Title: Gallus gallus MATR3, Nuclear protein matrin 3

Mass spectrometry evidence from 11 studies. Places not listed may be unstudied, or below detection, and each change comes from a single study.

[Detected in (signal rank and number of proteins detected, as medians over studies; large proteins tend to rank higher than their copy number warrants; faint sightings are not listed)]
* bursa of Fabricius (Gallus gallus with Reticuloendotheliosis virus): #56 of 5600 (1 study)
* chondrogenic micromass culture: #100 of 5900 (1 study)
* brain: #210 of 6300 (1 study)
* embryonic fibroblasts: #210 of 2300 (1 study)
* DT40 cells: #330 of 5100 (2 studies, 280 to 370)
* midbrain: #360 of 5800 (1 study)
* skeletal muscle: #290 of 1000 (1 study)
* liver: #790 of 3300 (2 studies, 380 to 1200)

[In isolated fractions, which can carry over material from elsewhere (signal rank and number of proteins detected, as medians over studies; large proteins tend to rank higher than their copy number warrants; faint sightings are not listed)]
* DT40 cells, chromatin: #59 of 4200 (1 study)
* cultured cells, chromosome scaffold: #76 of 300 (1 study)

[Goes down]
* chondrogenic micromass cultures from chicken embryonic limb bud chondroprogenitor cells | day 15 vs day 1 of chondrogenic culture | 5.4-fold (n=3)
* chondrogenic micromass cultures from chicken embryonic limb bud chondroprogenitor cells | day 6 vs day 1 of chondrogenic culture | 4.2-fold (n=3)

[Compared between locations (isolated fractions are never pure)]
* Gallus gallus embryo cells | migrasomes (collagen) vs cell body | 2.8-fold lower (n=3)
* Gallus gallus embryo cells | migrasomes (trypsin) vs cell body | 2.6-fold lower (n=2)